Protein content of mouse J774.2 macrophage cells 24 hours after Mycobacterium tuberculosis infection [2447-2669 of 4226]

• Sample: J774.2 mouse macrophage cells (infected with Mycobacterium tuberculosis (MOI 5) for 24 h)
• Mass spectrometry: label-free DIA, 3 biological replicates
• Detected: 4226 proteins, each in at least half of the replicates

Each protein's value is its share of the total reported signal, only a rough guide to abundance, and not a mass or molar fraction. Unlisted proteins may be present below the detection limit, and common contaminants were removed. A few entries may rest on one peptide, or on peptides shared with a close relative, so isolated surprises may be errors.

• Mphosph10 [Q810V0] — 40 ppm
• Tmem33 [Q9CR67] — 40 ppm
• Tmem106a [Q8VC04] — 40 ppm
• Dnaja3 [Q99M87] — 40 ppm
• Exosc7 [Q9D0M0] — 39 ppm
• Mrpl22 [Q8BU88] — 39 ppm
• Actr1b [Q8R5C5] — 39 ppm
• Carhsp1 [Q9CR86] — 39 ppm
• Cep55 [Q8BT07] — 39 ppm
• Nup85 [Q8R480] — 39 ppm
• Agfg1 [Q8K2K6] — 39 ppm
• Eny2 [Q9JIX0] — 39 ppm
• Ube2b [P63147] — 39 ppm
• Edc3 [Q8K2D3] — 39 ppm
• Dnaaf10 [Q8BGF3] — 39 ppm
• Fmnl3 [Q6ZPF4] — 39 ppm
• Dcaf13 [Q6PAC3] — 39 ppm
• Fhip2a [Q8CDM8] — 39 ppm
• Tnpo3 [Q6P2B1] — 39 ppm
• Smarce1 [O54941] — 39 ppm
• Bcap29 [Q61334] — 39 ppm
• Nfatc2 [Q60591] — 39 ppm
• Hagh [Q99KB8] — 39 ppm
• Rgs10 [Q9CQE5] — 39 ppm
• Hmgcr [Q01237] — 39 ppm
• Derl1 [Q99J56] — 39 ppm
• Naxd [Q9CZ42] — 39 ppm
• Itpr3 [P70227] — 39 ppm
• Ppan [Q91YU8] — 39 ppm
• Stub1 [Q9WUD1] — 39 ppm
• Rfc1 [P35601] — 39 ppm
• Inpp1 [P49442] — 38 ppm
• Sdhc [Q9CZB0] — 38 ppm
• Cbfb [Q08024] — 38 ppm
• Commd9 [Q8K2Q0] — 38 ppm
• Ago2 [Q8CJG0] — 38 ppm
• Gpatch1 [Q9DBM1] — 38 ppm
• Mix23 [Q8R3Q6] — 38 ppm
• Fads2 [Q9Z0R9] — 38 ppm
• Scaf8/Scaf4 [Q6DID3] — 38 ppm
• Lancl1 [O89112] — 38 ppm
• Utp6 [Q8VCY6] — 38 ppm
• Syap1 [Q9D5V6] — 38 ppm
• Gla [P51569] — 38 ppm
• Armc1 [Q9D7A8] — 38 ppm
• Comtd1 [Q8BIG7] — 38 ppm
• Thoc3 [Q8VE80] — 38 ppm
• Kri1 [Q8VDQ9] — 38 ppm
• Apool [Q78IK4] — 38 ppm
• Pigt [Q8BXQ2] — 38 ppm
• Mettl16 [Q9CQG2] — 38 ppm
• Msra [Q9D6Y7] — 38 ppm
• Ndufa12 [Q7TMF3] — 38 ppm
• Ndufs8 [Q8K3J1] — 38 ppm
• Smarcd2 [Q99JR8] — 38 ppm
• Sh3d21 [Q7TSG5] — 38 ppm
• Nup54 [Q8BTS4] — 38 ppm
• Rexo4 [Q6PAQ4] — 38 ppm
• Slc25a20 [Q9Z2Z6] — 38 ppm
• Ifi202 [Q9R002] — 37 ppm
• Trappc2l [Q9JME7] — 37 ppm
• Sap18 [O55128] — 37 ppm
• Kif4 [P33174] — 37 ppm
• Prim1 [P20664] — 37 ppm
• Ppp2r5a [Q6PD03] — 37 ppm
• Hacd3 [Q8K2C9] — 37 ppm
• Polr2l [P62876] — 37 ppm
• Lst1 [O08843] — 37 ppm
• Q3TQI7, Splicing factor C9orf78 homolog — 37 ppm
• Hmgn2 [P09602] — 37 ppm
• Pola1 [P33609] — 37 ppm
• Ncoa5 [Q91W39] — 37 ppm
• Mrpl41 [Q9CQN7] — 37 ppm
• Ripk1 [Q60855] — 37 ppm
• Preb [Q9WUQ2] — 37 ppm
• Cops7b [Q8BV13] — 37 ppm
• Mrps18b [Q99N84] — 37 ppm
• Polr2a [P08775] — 37 ppm
• Ndufa5 [Q9CPP6] — 37 ppm
• Acp2 [P24638] — 37 ppm
• Gpaa1 [Q9WTK3] — 37 ppm
• Arf4 [P61750] — 37 ppm
• Sfxn3 [Q91V61] — 37 ppm
• Slc30a7 [Q9JKN1] — 37 ppm
• Galk2 [Q68FH4] — 37 ppm
• Mrps14 [Q9CR88] — 37 ppm
• Parp12 [Q8BZ20] — 37 ppm
• Cwf19l1 [Q8CI33] — 37 ppm
• Arhgef10l [A2AWP8] — 37 ppm
• Adam17 [Q9Z0F8] — 37 ppm
• Uck1 [P52623] — 37 ppm
• Ndrg1 [Q62433] — 37 ppm
• Aaas [P58742] — 37 ppm
• Mapre2 [Q8R001] — 37 ppm
• Eri1 [Q7TMF2] — 37 ppm
• Polrmt [Q8BKF1] — 37 ppm
• Tiprl [Q8BH58] — 37 ppm
• Chmp1a [Q921W0] — 36 ppm
• Ube2c [Q9D1C1] — 36 ppm
• Trip12 [G5E870] — 36 ppm
• Rbm7 [Q9CQT2] — 36 ppm
• Spats2 [Q8K1N4] — 36 ppm
• Raf1 [Q99N57] — 36 ppm
• Ppp1r12a [Q9DBR7] — 36 ppm
• Elac2 [Q80Y81] — 36 ppm
• Dnajb1 [Q9QYJ3] — 36 ppm
• Stk38 [Q91VJ4] — 36 ppm
• Nbeal2 [Q6ZQA0] — 36 ppm
• Usp8 [Q80U87] — 36 ppm
• Magt1 [Q9CQY5] — 36 ppm
• Pold2 [O35654] — 36 ppm
• Strn3 [Q9ERG2] — 36 ppm
• Slc31a1 [Q8K211] — 36 ppm
• Smad2 [Q62432] — 36 ppm
• Max [P28574] — 36 ppm
• Arhgap30 [Q640N3] — 36 ppm
• Trmt6 [Q8CE96] — 36 ppm
• Grsf1 [Q8C5Q4] — 36 ppm
• Mrps33 [Q9D2R8] — 36 ppm
• Nek9 [Q8K1R7] — 36 ppm
• Trio [Q0KL02] — 36 ppm
• Gins3 [Q9CY94] — 36 ppm
• Vamp7 [P70280] — 36 ppm
• S100a1 [P56565] — 36 ppm
• Limd1 [Q9QXD8] — 36 ppm
• Ppp1r8 [Q8R3G1] — 36 ppm
• Pcca [Q91ZA3] — 36 ppm
• Dctn3 [Q9Z0Y1] — 36 ppm
• Chchd6 [Q91VN4] — 36 ppm
• Mlkl [Q9D2Y4] — 36 ppm
• Ppp4r1 [Q8K2V1] — 36 ppm
• Casp7 [P97864] — 36 ppm
• Dnajc19 [Q9CQV7] — 36 ppm
• Guk1 [Q64520] — 36 ppm
• Mrps10 [Q80ZK0] — 36 ppm
• Tbcd [Q8BYA0] — 36 ppm
• Ddx54 [Q8K4L0] — 36 ppm
• Hdhd2 [Q3UGR5] — 36 ppm
• Ccdc22 [Q9JIG7] — 36 ppm
• Trpv2 [Q9WTR1] — 36 ppm
• Eif4a2 [P10630] — 35 ppm
• Clec4e [Q9R0Q8] — 35 ppm
• Evi2a [P20934] — 35 ppm
• Dhrs1 [Q99L04] — 35 ppm
• Cdk11b [P24788] — 35 ppm
• Mrpl15 [Q9CPR5] — 35 ppm
• Ppme1 [Q8BVQ5] — 35 ppm
• Mvk [Q9R008] — 35 ppm
• Unc119 [Q9Z2R6] — 35 ppm
• Mrps5 [Q99N87] — 35 ppm
• Sptlc1 [O35704] — 35 ppm
• Wdr6 [Q99ME2] — 35 ppm
• Cdc26 [Q99JP4] — 35 ppm
• Nelfb [Q8C4Y3] — 35 ppm
• Diablo [Q9JIQ3] — 35 ppm
• Commd7 [Q8BG94] — 35 ppm
• Ankrd17 [Q99NH0] — 35 ppm
• Sap30bp [Q02614] — 35 ppm
• Tsg101 [Q61187] — 35 ppm
• Txndc9 [Q9CQ79] — 35 ppm
• Zc3h18 [Q0P678] — 35 ppm
• Polr2h [Q923G2] — 35 ppm
• Thoc5 [Q8BKT7] — 35 ppm
• Mrpl37 [Q921S7] — 35 ppm
• Yipf3 [Q3UDR8] — 35 ppm
• Gba1 [P17439] — 35 ppm
• Emc7 [Q9EP72] — 35 ppm
• Mrpl24 [Q9CQ06] — 35 ppm
• Asap1 [Q9QWY8] — 35 ppm
• Wtap [Q9ER69] — 35 ppm
• Nhlrc2 [Q8BZW8] — 35 ppm
• Nop16 [Q9CPT5] — 35 ppm
• Commd4 [Q9CQ02] — 35 ppm
• Mrpl13 [Q9D1P0] — 35 ppm
• Sirt2 [Q8VDQ8] — 35 ppm
• Dcun1d1 [Q9QZ73] — 35 ppm
• Zng1 [Q8VEH6] — 35 ppm
• Elp1 [Q7TT37] — 35 ppm
• Marchf5 [Q3KNM2] — 35 ppm
• Cul4a [Q3TCH7] — 35 ppm
• Dglucy [Q8BH86] — 35 ppm
• Mrpl44 [Q9CY73] — 35 ppm
• Creld2 [Q9CYA0] — 35 ppm
• Sin3a [Q60520] — 35 ppm
• Hspa13 [Q8BM72] — 35 ppm
• Spryd7 [Q3TFQ1] — 34 ppm
• Slc35b2 [Q91ZN5] — 34 ppm
• Rcor1 [Q8CFE3] — 34 ppm
• Paf1 [Q8K2T8] — 34 ppm
• Mrpl19 [Q9D338] — 34 ppm
• Timm23 [Q9WTQ8] — 34 ppm
• Abcf3 [Q8K268] — 34 ppm
• Itm2b [O89051] — 34 ppm
• Abcb6 [Q9DC29] — 34 ppm
• Spryd4 [Q91WK1] — 34 ppm
• Ccdc43 [Q9CR29] — 34 ppm
• Plrg1 [Q922V4] — 34 ppm
• Elovl5 [Q8BHI7] — 34 ppm
• Naa20 [P61600] — 34 ppm
• Trim14 [Q8BVW3] — 34 ppm
• Tbl2 [Q9R099] — 34 ppm
• Rsl24d1 [Q99L28] — 34 ppm
• Gmds [Q8K0C9] — 34 ppm
• Nvl [Q9DBY8] — 34 ppm
• Tbc1d1 [Q60949] — 34 ppm
• Syngap1 [F6SEU4] — 34 ppm
• Xab2 [Q9DCD2] — 34 ppm
• Rab35 [Q6PHN9] — 34 ppm
• Fuom [Q8R2K1] — 34 ppm
• Tap1 [P21958] — 34 ppm
• Prkaa1 [Q5EG47] — 34 ppm
• Dpf2 [Q61103] — 34 ppm
• Nherf1 [P70441] — 33 ppm
• Trappc11 [B2RXC1] — 33 ppm
• Rela [Q04207] — 33 ppm
• Ptpn11 [P35235] — 33 ppm
• Tmed4 [Q8R1V4] — 33 ppm
• Atp13a1 [Q9EPE9] — 33 ppm
• Sympk [Q80X82] — 33 ppm
• Smn1 [P97801] — 33 ppm
• Eif2b2 [Q99LD9] — 33 ppm
• Hikeshi [Q9DD02] — 33 ppm
• Ift22 [Q9DAI2] — 33 ppm